## Uncharacterized protein YER034W (YER034W) in Saccharomyces cerevisiae [P40022]

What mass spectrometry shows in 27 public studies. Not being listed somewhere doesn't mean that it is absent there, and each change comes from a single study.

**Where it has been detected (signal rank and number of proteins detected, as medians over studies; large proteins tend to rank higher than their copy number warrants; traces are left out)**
  colonies — #1500 of 2500 (1 study)
  cultured cells — #2100 of 3700 (22 studies, middle half 1600 to 2400)

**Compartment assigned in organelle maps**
  cytosol — yeast cells

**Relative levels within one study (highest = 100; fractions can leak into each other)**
  fractions of cultured cells: 30 kDa filter retentate 100, 50 kDa filter retentate 40, 100 kDa filter retentate 17

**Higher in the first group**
  desiccated and rehydrated soluble fraction vs total lysate — clarified lysate of Saccharomyces cerevisiae BY4742 cells from log-phase culture — 2× (n=3)
  prior heat shock vs no heat shock, 1 h glucose starvation — haploid Saccharomyces cerevisiae cells grown in SCD medium — 2.4× (n=4)

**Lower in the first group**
  37 °C for 30 min then recovery at 25 °C vs 25 °C — soluble fraction of Saccharomyces cerevisiae cultures — 3.6× (n=3)

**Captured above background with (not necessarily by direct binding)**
  Pex3-TurboID pull-down vs control without TurboID, both with 100 µM biotin for 3 h — streptavidin pull-downs from Saccharomyces cerevisiae cells overexpressing Pex3 under the TEF1 promoter, grown in YPAD with biotin — quantified only in Pex3-TurboID (n=3)
  Tpk1-TurboID pull-down vs wild type without TurboID — streptavidin pull-downs from Saccharomyces cerevisiae cells — 4.3× (n=2)
  Tpk2-TurboID pull-down vs wild type without TurboID — streptavidin pull-downs from Saccharomyces cerevisiae cells — 5.3× (n=2)